# Plasmodium falciparum PF3D7_1014700 – Prohibitin

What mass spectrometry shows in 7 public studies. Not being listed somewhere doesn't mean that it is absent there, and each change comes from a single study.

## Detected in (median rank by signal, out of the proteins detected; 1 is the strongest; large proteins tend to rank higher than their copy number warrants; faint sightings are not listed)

• gametocytes [no. 360 of 4300 (1 study)]
• cultured cells [no. 430 of 3800 (2 studies, 420 to 450)]
• asexual blood stage (Plasmodium falciparum with Homo sapiens) [no. 760 of 5900 (1 study)]
• stage V gametocytes [no. 510 of 2300 (1 study)]
• cultured cells (Plasmodium falciparum with Homo sapiens) [no. 1200 of 2500 (1 study)]

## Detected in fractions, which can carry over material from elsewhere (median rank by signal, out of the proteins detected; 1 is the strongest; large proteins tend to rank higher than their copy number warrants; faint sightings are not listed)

• gametocytes, 35-45% sucrose fraction [no. 380 of 1700 (1 study)]

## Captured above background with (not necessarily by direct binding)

• H3K4me2 peptide vs unmodified peptide [histone H3 tail peptide pull-downs from nuclear extract of mixed-stage asexual Plasmodium falciparum 3D7 parasites]: 2.3-fold (n=6)